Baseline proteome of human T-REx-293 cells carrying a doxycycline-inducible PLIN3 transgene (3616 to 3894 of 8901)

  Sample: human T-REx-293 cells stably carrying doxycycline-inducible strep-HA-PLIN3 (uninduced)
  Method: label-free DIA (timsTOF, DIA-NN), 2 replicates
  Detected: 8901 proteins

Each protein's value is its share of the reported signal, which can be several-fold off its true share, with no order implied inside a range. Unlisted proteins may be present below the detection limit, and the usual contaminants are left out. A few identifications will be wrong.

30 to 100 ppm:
  ABAT 4-aminobutyrate aminotransferase, mitochondrial
  ABCA3 Phospholipid-transporting ATPase ABCA3
  ABCC4 ATP-binding cassette sub-family C member 4
  ABHD12 Lysophosphatidylserine lipase ABHD12
  ACSF3 Malonate--CoA ligase ACSF3, mitochondrial
  AGPAT4 1-acyl-sn-glycerol-3-phosphate acyltransferase delta
  AHCTF1 Protein ELYS
  ALG2 Alpha-1,3/1,6-mannosyltransferase ALG2
  ANAPC5 Anaphase-promoting complex subunit 5
  ANAPC7 Anaphase-promoting complex subunit 7
  ANKZF1 tRNA endonuclease ANKZF1
  AP3S2 AP-3 complex subunit sigma-2
  APOL2 Apolipoprotein L2
  ARHGAP26 Rho GTPase-activating protein 26
  ARHGEF7 Rho guanine nucleotide exchange factor 7
  ASB6 Ankyrin repeat and SOCS box protein 6
  ASCC1 Activating signal cointegrator 1 complex subunit 1
  ASCC2 Activating signal cointegrator 1 complex subunit 2
  ATG13 Autophagy-related protein 13
  ATRIP ATR-interacting protein
  ATXN3 Ataxin-3
  AURKAIP1 Small ribosomal subunit protein mS38
  B3GAT3 Galactosylgalactosylxylosylprotein 3-beta-glucuronosyltransferase 3
  B4GAT1 Beta-1,4-glucuronyltransferase 1
  BBS4 BBSome complex member BBS4
  BCAP29 B-cell receptor-associated protein 29
  BET1 BET1 homolog
  BMI1 Polycomb complex protein BMI-1
  BSDC1 BSD domain-containing protein 1
  BUD23 18S rRNA (guanine-N(7))-methyltransferase
  C1orf198 Uncharacterized protein C1orf198
  C1orf52 UPF0690 protein C1orf52
  C5orf24 UPF0461 protein C5orf24
  CAMK1 Calcium/calmodulin-dependent protein kinase type 1
  CAPN7 Calpain-7
  CCDC25 Coiled-coil domain-containing protein 25
  CCNDBP1 Cyclin-D1-binding protein 1
  CCNK Cyclin-K
  CD44 CD44 antigen
  CDC25C M-phase inducer phosphatase 3
  CDC45 Cell division control protein 45 homolog
  CDK2AP1 Cyclin-dependent kinase 2-associated protein 1
  CDYL Chromodomain Y-like protein
  CENPE Centromere-associated protein E
  CENPM Centromere protein M
  CENPU Centromere protein U
  CEP43 Centrosomal protein 43
  CEP57 Centrosomal protein of 57 kDa
  CGN Cingulin
  CHD8 Chromodomain-helicase-DNA-binding protein 8
  CHML Rab proteins geranylgeranyltransferase component A 2
  CLASP2 CLIP-associating protein 2
  CLCC1 Chloride channel CLIC-like protein 1
  CMAS N-acylneuraminate cytidylyltransferase
  CNOT11 CCR4-NOT transcription complex subunit 11
  COQ6 Ubiquinone biosynthesis monooxygenase COQ6, mitochondrial
  CREB1 Cyclic AMP-responsive element-binding protein 1
  CRELD2 Protein disulfide isomerase CRELD2
  CROCC Rootletin
  CTSC Dipeptidyl peptidase 1
  CWC25 Pre-mRNA-splicing factor CWC25 homolog
  DAP Death-associated protein 1
  DCP1A mRNA-decapping enzyme 1A
  DCPS m7GpppX diphosphatase
  DDX11L8/DDX12P Putative ATP-dependent DNA helicase DDX11-like protein 8
  DICER1 Endoribonuclease Dicer
  DOCK7 Dedicator of cytokinesis protein 7
  DPF2 Zinc finger protein ubi-d4
  DPH5 Diphthine methyl ester synthase
  DPY19L3 Protein C-mannosyl-transferase DPY19L3
  DUS3L tRNA-dihydrouridine(47) synthase [NAD(P)(+)]-like
  DVL2 Segment polarity protein dishevelled homolog DVL-2
  ECE1 Endothelin-converting enzyme 1
  ECSIT Evolutionarily conserved signaling intermediate in Toll pathway, mitochondrial
  EPN1 Epsin-1
  EPS8 Epidermal growth factor receptor kinase substrate 8
  ERAL1 GTPase Era, mitochondrial
  ERCC2 General transcription and DNA repair factor IIH helicase subunit XPD
  ERMP1 Endoplasmic reticulum metallopeptidase 1
  EXD2 Exonuclease 3'-5' domain-containing protein 2
  EXOC7 Exocyst complex component 7
  EZH2 Histone-lysine N-methyltransferase EZH2
  FAM120B Constitutive coactivator of peroxisome proliferator-activated receptor gamma
  FAM169A Soluble lamin-associated protein of 75 kDa
  FAM20B Glycosaminoglycan xylosylkinase
  FBXO22 F-box only protein 22
  FBXO28 F-box only protein 28
  FERMT3 Fermitin family homolog 3
  FLVCR1 Choline/ethanolamine transporter FLVCR1
  FOXK1 Forkhead box protein K1
  GABARAP Gamma-aminobutyric acid receptor-associated protein
  GALNT3 Polypeptide N-acetylgalactosaminyltransferase 3
  GAN Gigaxonin
  GCC1 GRIP and coiled-coil domain-containing protein 1
  GDAP2 Ganglioside-induced differentiation-associated protein 2
  GID8 Glucose-induced degradation protein 8 homolog
  GINS2 DNA replication complex GINS protein PSF2
  GLDC Glycine dehydrogenase (decarboxylating), mitochondrial
  GOSR2 Golgi SNAP receptor complex member 2
  GPR89A/GPR89B Golgi pH regulator A
  GPRC5A Retinoic acid-induced protein 3
  GTF2H2C General transcription factor IIH subunit 2-like protein
  GUSB Beta-glucuronidase
  HAUS6 HAUS augmin-like complex subunit 6
  HERC2 E3 ubiquitin-protein ligase HERC2
  HMBS Porphobilinogen deaminase
  HMCES Abasic site processing protein HMCES
  HPSE Heparanase
  HS2ST1 Heparan sulfate 2-O-sulfotransferase 1
  HSD17B11 Estradiol 17-beta-dehydrogenase 11
  HTRA2 Serine protease HTRA2, mitochondrial
  IFIT5 Interferon-induced protein with tetratricopeptide repeats 5
  ILK Scaffold protein ILK
  ING5 Inhibitor of growth protein 5
  INTS11 Integrator complex subunit 11
  INTS3 Integrator complex subunit 3
  ISG20L2 Interferon-stimulated 20 kDa exonuclease-like 2
  ITGA2 Integrin alpha-2
  ITPR3 Inositol 1,4,5-trisphosphate-gated calcium channel ITPR3
  JUN Transcription factor Jun
  KAT8 Histone acetyltransferase KAT8
  KIF14 Kinesin-like protein KIF14
  KIF20A Kinesin-like protein KIF20A
  KNTC1 Kinetochore-associated protein 1
  LIN28B Protein lin-28 homolog B
  LIPA Lysosomal acid lipase/cholesteryl ester hydrolase
  LMCD1 LIM and cysteine-rich domains protein 1
  LPGAT1 Acyl-CoA:lysophosphatidylglycerol acyltransferase 1
  MCRIP2 MAPK regulated corepressor interacting protein 2
  MCU Calcium uniporter protein, mitochondrial
  METTL1 tRNA (guanine-N(7)-)-methyltransferase
  MFN1 Mitofusin-1
  MINPP1 Multiple inositol polyphosphate phosphatase 1
  MRPL33 Large ribosomal subunit protein bL33m
  MRPL42 Large ribosomal subunit protein mL42
  MRPS24 Small ribosomal subunit protein uS3m
  MRPS5 Small ribosomal subunit protein uS5m
  MSTO1 Protein misato homolog 1
  MTHFS 5-formyltetrahydrofolate cyclo-ligase
  MTR Methionine synthase
  NAA35 N-alpha-acetyltransferase 35, NatC auxiliary subunit
  NAA40 N-alpha-acetyltransferase 40
  NCDN Neurochondrin
  NDC80 Kinetochore protein NDC80 homolog
  NELFCD Negative elongation factor C/D
  NEMF Ribosome quality control complex subunit NEMF
  NIBAN1 Protein Niban 1
  NISCH Nischarin
  NLRX1 NLR family member X1
  NOM1 Nucleolar MIF4G domain-containing protein 1
  NSD1 Histone-lysine N-methyltransferase, H3 lysine-36 specific
  NT5DC3 5'-nucleotidase domain-containing protein 3
  NUB1 NEDD8 ultimate buster 1
  NUBP1 Cytosolic Fe-S cluster assembly factor NUBP1
  NUDT16 U8 snoRNA-decapping enzyme
  OIP5 Protein Mis18-beta
  ORMDL1 ORM1-like protein 1
  OTUD6B Deubiquitinase OTUD6B
  OXNAD1 Oxidoreductase NAD-binding domain-containing protein 1
  P2RY13 P2Y purinoceptor 13
  PARL Presenilin-associated rhomboid-like protein, mitochondrial
  PAXIP1 PAX-interacting protein 1
  PCDH7 Protocadherin-7
  PDE6D Retinal rod rhodopsin-sensitive cGMP 3',5'-cyclic phosphodiesterase subunit delta
  PHF8 Histone lysine demethylase PHF8
  PIP4K2A Phosphatidylinositol 5-phosphate 4-kinase type-2 alpha
  PIP4K2B Phosphatidylinositol 5-phosphate 4-kinase type-2 beta
  PLPP6 Polyisoprenoid diphosphate/phosphate phosphohydrolase PLPP6
  PNPO Pyridoxine-5'-phosphate oxidase
  POGLUT2 Protein O-glucosyltransferase 2
  POLA2 DNA polymerase alpha subunit B
  POLE DNA polymerase epsilon catalytic subunit A
  POLG DNA polymerase subunit gamma-1
  PPCS Phosphopantothenate--cysteine ligase
  PPP1R14B Protein phosphatase 1 regulatory subunit 14B
  PPP2R5E Serine/threonine-protein phosphatase 2A 56 kDa regulatory subunit epsilon isoform
  PREPL Prolyl endopeptidase-like
  PRMT3 Protein arginine N-methyltransferase 3
  PRNP Major prion protein
  PRR3 Proline-rich protein 3
  PTGR3 Prostaglandin reductase 3
  RABGAP1 Rab GTPase-activating protein 1
  RBM19 Probable RNA-binding protein 19
  RBM33 RNA-binding protein 33
  RBM45 RNA-binding protein 45
  RBM7 RNA-binding protein 7
  REPIN1 DNA-binding protein REPIN1
  RGPD8/RANBP2/RGPD5 RANBP2-like and GRIP domain-containing protein 8
  RHBDD2 Rhomboid domain-containing protein 2
  RIC8A Chaperone Ric-8A
  RING1 E3 ubiquitin-protein ligase RING1
  RNASET2 Ribonuclease T2
  RNGTT mRNA-capping enzyme
  ROBO1 Roundabout homolog 1
  RPS6KB1 Ribosomal protein S6 kinase beta-1
  RRAGB/RRAGA Ras-related GTP-binding protein B
  RRP36 Ribosomal RNA processing protein 36 homolog
  SACS Sacsin
  SATB1 DNA-binding protein SATB1
  SCAPER S phase cyclin A-associated protein in the endoplasmic reticulum
  SCYL1 N-terminal kinase-like protein
  SDC2 Syndecan-2
  SDE2 Splicing regulator SDE2
  SDF2L1 Stromal cell-derived factor 2-like protein 1
  SEL1L Protein sel-1 homolog 1
  SENP6 Sentrin-specific protease 6
  SETD1A Histone-lysine N-methyltransferase SETD1A
  SGF29 SAGA-associated factor 29
  SIRT5 NAD-dependent protein deacylase sirtuin-5, mitochondrial
  SLC16A10 Monocarboxylate transporter 10
  SLC25A14 Brain mitochondrial carrier protein 1
  SLC27A3 Long-chain fatty acid transport protein 3
  SLC37A4 Glucose-6-phosphate exchanger SLC37A4
  SLMAP Sarcolemmal membrane-associated protein
  SNX18 Sorting nexin-18
  SNX8 Sorting nexin-8
  SP1 Transcription factor Sp1
  SPATS2L SPATS2-like protein
  SPDL1 Protein Spindly
  SPG21 Maspardin
  SPOUT1 28S rRNA (uridine-N(3))-methyltransferase
  SSNA1 Microtubule nucleation factor SSNA1
  STARD3NL STARD3 N-terminal-like protein
  STOM Stomatin
  STRN Striatin
  STX5 Syntaxin-5
  SUN2 SUN domain-containing protein 2
  SYNE2 Nesprin-2
  TARBP1 tRNA (guanosine(18)-2'-O)-methyltransferase TARBP1
  TAX1BP1 Tax1-binding protein 1
  TBC1D23 TBC1 domain family member 23
  TBK1 Serine/threonine-protein kinase TBK1
  TCP11L2 T-complex protein 11-like protein 2
  THNSL1 Threonine synthase-like 1
  TIMM21 Mitochondrial import inner membrane translocase subunit Tim21
  TIMM22 Mitochondrial import inner membrane translocase subunit Tim22
  TIMM29 Mitochondrial import inner membrane translocase subunit Tim29
  TIPIN TIMELESS-interacting protein
  TKFC Triokinase/FMN cyclase
  TMED3 Transmembrane emp24 domain-containing protein 3
  TMED8 Protein TMED8
  TMEM11 Transmembrane protein 11, mitochondrial
  TMEM126A Transmembrane protein 126A
  TNRC6A Trinucleotide repeat-containing gene 6A protein
  TP53BP2 Apoptosis-stimulating of p53 protein 2
  TRAPPC4 Trafficking protein particle complex subunit 4
  TRAPPC5 Trafficking protein particle complex subunit 5
  TRIM26 Tripartite motif-containing protein 26
  TRMT11 tRNA (guanine(10)-N(2))-methyltransferase TRMT11
  TSPAN4 Tetraspanin-4
  TSR3 18S rRNA aminocarboxypropyltransferase
  TSSC4 U5 small nuclear ribonucleoprotein TSSC4
  TUBB3 Tubulin beta-3 chain
  TWSG1 Twisted gastrulation protein homolog 1
  UBE2H Ubiquitin-conjugating enzyme E2 H
  UBE2R2 Ubiquitin-conjugating enzyme E2 R2
  UBR5 E3 ubiquitin-protein ligase UBR5
  UNC119B Protein unc-119 homolog B
  USP16 Ubiquitin carboxyl-terminal hydrolase 16
  USP36 Ubiquitin carboxyl-terminal hydrolase 36
  VAC14 Protein VAC14 homolog
  VMA21 Vacuolar ATPase assembly integral membrane protein VMA21
  VPS16 Vacuolar protein sorting-associated protein 16 homolog
  VPS18 Vacuolar protein sorting-associated protein 18 homolog
  VPS26B Vacuolar protein sorting-associated protein 26B
  VPS37B Vacuolar protein sorting-associated protein 37B
  VPS51 Vacuolar protein sorting-associated protein 51 homolog
  VTI1A Vesicle transport through interaction with t-SNAREs homolog 1A
  WDR41 WD repeat-containing protein 41
  WDR62 WD repeat-containing protein 62
  XPC DNA repair protein complementing XP-C cells
  XPNPEP3 Xaa-Pro aminopeptidase 3
  XRN1 5'-3' exoribonuclease 1
  YIF1B Protein YIF1B
  YY2/YY1 Transcription factor YY2
  ZC3H11B/ZC3H11A Zinc finger CCCH domain-containing protein 11B
  ZCCHC8 Zinc finger CCHC domain-containing protein 8
  ZMYM4 Zinc finger MYM-type protein 4
  ZWINT Outer kinetochore KNL1 complex subunit ZWINT